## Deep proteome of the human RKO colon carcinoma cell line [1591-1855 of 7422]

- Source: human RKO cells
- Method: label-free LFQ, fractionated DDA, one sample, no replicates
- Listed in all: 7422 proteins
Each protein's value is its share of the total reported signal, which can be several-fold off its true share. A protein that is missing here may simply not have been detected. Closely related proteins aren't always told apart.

| gene | protein name | abundance (ppm) |
| --- | --- | --- |
| RAB18 | Ras-related protein Rab-18 | 100 |
| QSOX2 | Sulfhydryl oxidase 2 | 100 |
| GOLGA3 | Golgin subfamily A member 3 | 100 |
| ARL8B | ADP-ribosylation factor-like protein 8B | 100 |
| NSDHL | Sterol-4-alpha-carboxylate 3-dehydrogenase, decarboxylating | 100 |
| CD68 | Macrosialin | 100 |
| TRNT1 | CCA tRNA nucleotidyltransferase 1, mitochondrial | 100 |
| CTNNBL1 | Beta-catenin-like protein 1 | 100 |
| RPS6KA3 | Ribosomal protein S6 kinase alpha-3 | 100 |
| SPTLC1 | Serine palmitoyltransferase 1 | 100 |
| TFIP11 | Tuftelin-interacting protein 11 | 100 |
| SOWAHC | Ankyrin repeat domain-containing protein SOWAHC | 100 |
| PHIP | PH-interacting protein | 100 |
| NDUFA10 | NADH dehydrogenase [ubiquinone] 1 alpha subcomplex subunit 10, mitochondrial | 100 |
| TARDBP | TAR DNA-binding protein 43 | 100 |
| CDC73 | Parafibromin | 100 |
| IK | Protein Red | 100 |
| NELFB | Negative elongation factor B | 100 |
| ZNF326 | DBIRD complex subunit ZNF326 | 100 |
| HPDL | 4-hydroxyphenylpyruvate dioxygenase-like protein | 100 |
| MRPS2 | Small ribosomal subunit protein uS2m | 100 |
| CFL2 | Cofilin-2 | 100 |
| UBE2L3 | Ubiquitin-conjugating enzyme E2 L3 | 100 |
| GORASP2 | Golgi reassembly-stacking protein 2 | 100 |
| RMDN1 | Regulator of microtubule dynamics protein 1 | 100 |
| THOC3 | THO complex subunit 3 | 100 |
| LYPLA1 | Acyl-protein thioesterase 1 | 100 |
| UCK2 | Uridine-cytidine kinase 2 | 100 |
| STAM | Signal transducing adapter molecule 1 | 100 |
| PPIL4 | Peptidyl-prolyl cis-trans isomerase-like 4 | 100 |
| PSMD10 | 26S proteasome non-ATPase regulatory subunit 10 | 100 |
| DDI2 | Protein DDI1 homolog 2 | 100 |
| CYB5R1 | NADH-cytochrome b5 reductase 1 | 100 |
| B4DL07 | ATP-binding cassette sub-family D member 3 | 100 |
| ILK | Scaffold protein ILK | 100 |
| XAB2 | Pre-mRNA-splicing factor SYF1 | 100 |
| MRPS27 | Small ribosomal subunit protein mS27 | 100 |
| MMS19 | MMS19 nucleotide excision repair protein homolog | 100 |
| TRA2A | Transformer-2 protein homolog alpha | 100 |
| KDM1A | Lysine-specific histone demethylase 1A | 100 |
| VPS26A | Vacuolar protein sorting-associated protein 26A | 100 |
| STXBP1 | Syntaxin-binding protein 1 | 100 |
| CDK4 | Cyclin-dependent kinase 4 | 100 |
| ARFGAP1 | ADP-ribosylation factor GTPase-activating protein 1 | 100 |
| NRBP1 | Nuclear receptor-binding protein | 99 |
| UQCRQ | Cytochrome b-c1 complex subunit 8 | 99 |
| RPA1 | Replication protein A 70 kDa DNA-binding subunit | 99 |
| PEPD | Xaa-Pro dipeptidase | 99 |
| SCO1 | Protein SCO1 homolog, mitochondrial | 99 |
| LUC7L3 | Luc7-like protein 3 | 99 |
| THNSL1 | Threonine synthase-like 1 | 99 |
| FAM3C | Protein FAM3C | 99 |
| EMC1 | ER membrane protein complex subunit 1 | 99 |
| DYNC1LI2 | Cytoplasmic dynein 1 light intermediate chain 2 | 99 |
| ABCF3 | ATP-binding cassette sub-family F member 3 | 99 |
| CYP51A1 | Lanosterol 14-alpha demethylase | 98 |
| GYS1 | Glycogen [starch] synthase, muscle | 98 |
| MOB1A | MOB kinase activator 1A | 98 |
| PWP2 | Periodic tryptophan protein 2 homolog | 98 |
| RAB21 | Ras-related protein Rab-21 | 98 |
| PECI | Enoyl-CoA delta isomerase 2 | 98 |
| ITPA | Inosine triphosphate pyrophosphatase | 98 |
| TCF25 | Ribosome quality control complex subunit TCF25 | 98 |
| PGLS | 6-phosphogluconolactonase | 98 |
| THOC2 | THO complex subunit 2 | 98 |
| ARF5 | ADP-ribosylation factor 5 | 97 |
| UBE3C | Ubiquitin-protein ligase E3C | 97 |
| UBQLN4 | Ubiquilin-4 | 97 |
| PEA15 | Astrocytic phosphoprotein PEA-15 | 97 |
| UFD1 | Ubiquitin recognition factor in ER-associated degradation protein 1 | 97 |
| NEDD8-MDP1 | Magnesium-dependent phosphatase 1 | 97 |
| MRPL13 | Large ribosomal subunit protein uL13m | 97 |
| IVD | Isovaleryl-CoA dehydrogenase, mitochondrial | 97 |
| SEC23IP | SEC23-interacting protein | 97 |
| ANKHD1 | Ankyrin repeat and KH domain-containing protein 1 | 97 |
| EPB41 | Protein 4.1 | 97 |
| SEC22B | Vesicle-trafficking protein SEC22b | 97 |
| ATP6V1E1 | V-type proton ATPase subunit E 1 | 96 |
| PDLIM5 |  | 96 |
| AP3B1 | AP-3 complex subunit beta-1 | 96 |
| NIP7 | 60S ribosome subunit biogenesis protein NIP7 homolog | 96 |
| PPP1R14B | Protein phosphatase 1 regulatory subunit 14B | 96 |
| DOCK7 | Dedicator of cytokinesis protein 7 | 96 |
| CARM1 | Histone-arginine methyltransferase CARM1 | 96 |
| AAMP | Angio-associated migratory cell protein | 96 |
| ERCC6L | DNA excision repair protein ERCC-6-like | 96 |
| TUBA4A | Tubulin alpha-4A chain | 96 |
| B3KT21 | BH3-interacting domain death agonist | 96 |
| RAVER1 | Ribonucleoprotein PTB-binding 1 | 96 |
| CPSF7 | Cleavage and polyadenylation specificity factor subunit 7 | 95 |
| HSBP1 | Heat shock factor-binding protein 1 | 95 |
| ACO1 | Cytoplasmic aconitate hydratase | 95 |
| DPM3 | Dolichol-phosphate mannosyltransferase subunit 3 | 95 |
| DYNLRB1 | Dynein light chain roadblock-type 1 | 95 |
| TMOD3 | Tropomodulin-3 | 95 |
| ACTL6A | Actin-like protein 6A | 95 |
| TRRAP | Transformation/transcription domain associated protein | 95 |
| SAMM50 | Sorting and assembly machinery component 50 homolog | 94 |
| ATP5MK | ATP synthase F(0) complex subunit k, mitochondrial | 94 |
| YLPM1 | YLP motif-containing protein 1 | 94 |
| NQO2 | Ribosyldihydronicotinamide dehydrogenase [quinone] | 94 |
| ATP5PF | ATP synthase peripheral stalk subunit F6, mitochondrial | 94 |
| LIG3 | DNA ligase 3 | 94 |
| CSTF2 | Cleavage stimulation factor subunit 2 | 94 |
| DNAJA3 | DnaJ homolog subfamily A member 3, mitochondrial | 94 |
| CAB39 | Calcium-binding protein 39 | 94 |
| UBA2 | SUMO-activating enzyme subunit 2 | 94 |
| NFKB1 | Nuclear factor NF-kappa-B p105 subunit | 94 |
| TBC1D15 | TBC1 domain family member 15 | 94 |
| DHX38 | Pre-mRNA-splicing factor ATP-dependent RNA helicase PRP16 | 94 |
| LSM8 | U6 snRNA-associated Sm-like protein LSm8 | 94 |
| RPL7L1 | Ribosomal protein uL30-like | 93 |
| HSD17B12 | Very-long-chain 3-oxoacyl-CoA reductase | 93 |
| GNB1 | Guanine nucleotide-binding protein G(I)/G(S)/G(T) subunit beta-1 | 93 |
| BPNT1 | 3'(2'),5'-bisphosphate nucleotidase 1 | 93 |
| PLP2 | Proteolipid protein 2 | 93 |
| PGRMC2 | Membrane-associated progesterone receptor component 2 | 93 |
| MIPEP | Mitochondrial intermediate peptidase | 93 |
| TXNDC12 | Thioredoxin domain-containing protein 12 | 93 |
| MESD | LRP chaperone MESD | 93 |
| QDPR | Dihydropteridine reductase | 92 |
| HMGN5 | High mobility group nucleosome-binding domain-containing protein 5 | 92 |
| COPZ1 | Coatomer subunit zeta-1 | 92 |
| GEMIN4 | Gem (Nuclear organelle) associated protein 4 | 92 |
| SIN3A | Paired amphipathic helix protein Sin3a | 91 |
| MRPL38 | Large ribosomal subunit protein mL38 | 91 |
| NOSIP | Nitric oxide synthase-interacting protein | 91 |
| PPP1CC | Serine/threonine-protein phosphatase PP1-gamma catalytic subunit | 91 |
| CSTF3 | Cleavage stimulation factor subunit 3 | 91 |
| HMOX1 | Heme oxygenase 1 | 91 |
| YES1 | Tyrosine-protein kinase Yes | 91 |
| ANLN | Anillin | 91 |
| FKBP10 | Peptidyl-prolyl cis-trans isomerase FKBP10 | 91 |
| LSM4 | U6 snRNA-associated Sm-like protein LSm4 | 91 |
| RNPS1 | RNA-binding protein with serine-rich domain 1 | 90 |
| RAB10 | Ras-related protein Rab-10 | 90 |
| SNX12 | Sorting nexin-12 | 90 |
| TBC1D13 | TBC1 domain family member 13 | 90 |
| ESF1 | ESF1 homolog | 90 |
| UBE2C | Ubiquitin-conjugating enzyme E2 C | 90 |
| TFG | Protein TFG | 90 |
| ARPP19 | cAMP-regulated phosphoprotein 19 | 90 |
| MEPCE | 7SK snRNA methylphosphate capping enzyme | 90 |
| RHEB | GTP-binding protein Rheb | 90 |
| WDR75 | WD repeat-containing protein 75 | 90 |
| CUL4A | Cullin-4A | 90 |
| COPS7A | COP9 signalosome complex subunit 7a | 90 |
| NFKB2 | Nuclear factor NF-kappa-B p100 subunit | 90 |
| FASTKD2 | FAST kinase domain-containing protein 2, mitochondrial | 90 |
| WDR82 | WD repeat-containing protein 82 | 89 |
| RPS6KA1 | Ribosomal protein S6 kinase alpha-1 | 89 |
| CLPP | ATP-dependent Clp protease proteolytic subunit, mitochondrial | 89 |
| GSTM3 | Glutathione S-transferase Mu 3 | 89 |
| RNMT | mRNA cap guanine-N(7) methyltransferase | 89 |
| RAB13 | Ras-related protein Rab-13 | 89 |
| SRXN1 | Sulfiredoxin-1 | 89 |
| DCPS | m7GpppX diphosphatase | 89 |
| SDAD1 | Protein SDA1 homolog | 88 |
| DNAJC13 | DnaJ homolog subfamily C member 13 | 88 |
| CRK | Adapter molecule crk | 88 |
| PRPSAP2 | Phosphoribosyl pyrophosphate synthase-associated protein 2 | 88 |
| PNPO | Pyridoxine-5'-phosphate oxidase | 88 |
| CBFB |  | 88 |
| WDR55 | WD repeat-containing protein 55 | 88 |
| ACSL1 | Long-chain-fatty-acid--CoA ligase 1 | 88 |
| TAGLN | Transgelin | 88 |
| SYPL1 | Synaptophysin like 1 | 88 |
| SIPA1L2 | Signal-induced proliferation-associated 1-like protein 2 | 88 |
| HMGB3 | High mobility group protein B3 | 88 |
| PPP2R5D | Serine/threonine-protein phosphatase 2A 56 kDa regulatory subunit delta isoform | 88 |
| AP2M1 | AP-2 complex subunit mu | 88 |
| TMED5 | Transmembrane emp24 domain-containing protein 5 | 88 |
| GOLGA2 | Golgin subfamily A member 2 | 87 |
| NUP85 | Nuclear pore complex protein Nup85 | 87 |
| USP24 | Ubiquitin carboxyl-terminal hydrolase 24 | 87 |
| SLC7A5 | Large neutral amino acids transporter small subunit 1 | 87 |
| NMD3 | 60S ribosomal export protein NMD3 | 87 |
| CHP1 | Calcineurin B homologous protein 1 | 87 |
| PKN2 | Serine/threonine-protein kinase N2 | 87 |
| TRMT1 | tRNA (guanine(26)-N(2))-dimethyltransferase | 87 |
| DIDO1 | Death-inducer obliterator 1 | 87 |
| SMNDC1 | Survival of motor neuron-related-splicing factor 30 | 86 |
| PBDC1 | Protein PBDC1 | 86 |
| MAP2K3 | Dual specificity mitogen-activated protein kinase kinase 3 | 86 |
| NDUFA5 | NADH dehydrogenase [ubiquinone] 1 alpha subcomplex subunit 5 | 86 |
| MTPAP | Poly(A) RNA polymerase, mitochondrial | 86 |
| XPOT | Exportin-T | 86 |
| ZC3H14 | Zinc finger CCCH domain-containing protein 14 | 86 |
| DHX36 | ATP-dependent DNA/RNA helicase DHX36 | 86 |
| CENPF | Centromere protein F | 86 |
| NDUFB10 | NADH dehydrogenase [ubiquinone] 1 beta subcomplex subunit 10 | 86 |
| B4DL80 | Cell division cycle protein 27 homolog | 86 |
| NT5DC1 | 5'-nucleotidase domain-containing protein 1 | 86 |
| TPP1 | Tripeptidyl-peptidase 1 | 86 |
| ECI1 | Enoyl-CoA delta isomerase 1, mitochondrial | 86 |
| RBM17 | Splicing factor 45 | 86 |
| NKRF | NF-kappa-B-repressing factor | 86 |
| PDXDC1 | Pyridoxal-dependent decarboxylase domain-containing protein 1 | 85 |
| RAD50 | DNA repair protein RAD50 | 85 |
| PRPF3 | U4/U6 small nuclear ribonucleoprotein Prp3 | 85 |
| DDX50 | ATP-dependent RNA helicase DDX50 | 85 |
| AHCYL1 | S-adenosylhomocysteine hydrolase-like protein 1 | 85 |
| CLASP1 | CLIP-associating protein 1 | 85 |
| CDK2 | Cyclin-dependent kinase 2 | 85 |
| ACY1 | Aminoacylase-1 | 85 |
| MMUT | Methylmalonyl-CoA mutase, mitochondrial | 85 |
| FLOT2 | Flotillin-2 | 85 |
| SYNE1 | Nesprin-1 | 85 |
| STRN3 | Striatin-3 | 85 |
| HMGCS1 | Hydroxymethylglutaryl-CoA synthase, cytoplasmic | 85 |
| MARCKS | Myristoylated alanine-rich C-kinase substrate | 85 |
| LRRC40 | Leucine-rich repeat-containing protein 40 | 85 |
| HELLS | Lymphoid-specific helicase | 85 |
| PCYT1A | Choline-phosphate cytidylyltransferase A | 85 |
| BCAS2 | Pre-mRNA-splicing factor SPF27 | 84 |
| TTC4 | Tetratricopeptide repeat protein 4 | 84 |
| UBL5 | Ubiquitin-like protein 5 | 84 |
| ACAD9 | Complex I assembly factor ACAD9, mitochondrial | 84 |
| MIA3 | Transport and Golgi organization protein 1 homolog | 84 |
| TIMM13 | Mitochondrial import inner membrane translocase subunit Tim13 | 84 |
| HNRNPLL | Heterogeneous nuclear ribonucleoprotein L-like | 84 |
| DDX10 | Probable ATP-dependent RNA helicase DDX10 | 84 |
| SCAMP3 | Secretory carrier-associated membrane protein 3 | 84 |
| SRPRA | Signal recognition particle receptor subunit alpha | 84 |
| NUCB2 | Nucleobindin-2 | 84 |
| NAGK | N-acetyl-D-glucosamine kinase | 83 |
| LSM6 | U6 snRNA-associated Sm-like protein LSm6 | 83 |
| MEMO1 | Protein MEMO1 | 83 |
| EIF4A2 | Eukaryotic initiation factor 4A-II | 83 |
| DCAF1 | DDB1- and CUL4-associated factor 1 | 83 |
| UBE2O | (E3-independent) E2 ubiquitin-conjugating enzyme | 83 |
| H3BN98 | 40S ribosomal protein S15a | 83 |
| SACM1L | Phosphatidylinositol-3-phosphatase SAC1 | 83 |
| FAM98A | Protein FAM98A | 83 |
| CBX1 | Chromobox protein homolog 1 | 83 |
| PPP1R8 | Nuclear inhibitor of protein phosphatase 1 | 83 |
| CPSF3 | Cleavage and polyadenylation specificity factor subunit 3 | 83 |
| MRPS5 | Small ribosomal subunit protein uS5m | 83 |
| MYO9B | Unconventional myosin-IXb | 83 |
| NDUFAB1 | Acyl carrier protein, mitochondrial | 83 |
| PUM1 | Pumilio homolog 1 | 83 |
| AP3D1 | AP-3 complex subunit delta-1 | 83 |
| DIABLO | Diablo IAP-binding mitochondrial protein | 82 |
| ATP13A1 | Endoplasmic reticulum transmembrane helix translocase | 82 |
| ABHD14B | Putative protein-lysine deacylase ABHD14B | 82 |
| RBM26 | RNA-binding protein 26 | 82 |
| GAK | Cyclin-G-associated kinase | 82 |
| FKBP15 | FK506-binding protein 15 | 82 |
| PDCL3 | Phosducin-like protein 3 | 82 |
| LMAN1 | Protein ERGIC-53 | 82 |
| MRPL39 | Large ribosomal subunit protein mL39 | 82 |
| CHAMP1 | Chromosome alignment-maintaining phosphoprotein 1 | 82 |
| NUP43 | Nucleoporin Nup43 | 82 |
| Q96DP0 | cDNA FLJ31479 fis, clone NT2NE2001634, moderately similar to NADH-UBIQUINONE OXIDOREDUCTASE 9 KD SUBUNIT | 82 |
| TFAM | Transcription factor A, mitochondrial | 82 |
| RIDA | 2-iminobutanoate/2-iminopropanoate deaminase | 81 |
| TRMT6 | tRNA (adenine(58)-N(1))-methyltransferase non-catalytic subunit TRM6 | 81 |
| MT2A | Metallothionein-2 | 81 |
| GTF2F1 | General transcription factor IIF subunit 1 | 81 |
| UBA3 | NEDD8-activating enzyme E1 catalytic subunit | 81 |
| CIP2A | Protein CIP2A | 81 |
| SRSF11 | Serine/arginine-rich splicing factor 11 | 81 |
| LBR | Delta(14)-sterol reductase LBR | 81 |
| PPP4C | Serine/threonine-protein phosphatase 4 catalytic subunit | 81 |
| SPOUT1 | 28S rRNA (uridine-N(3))-methyltransferase | 81 |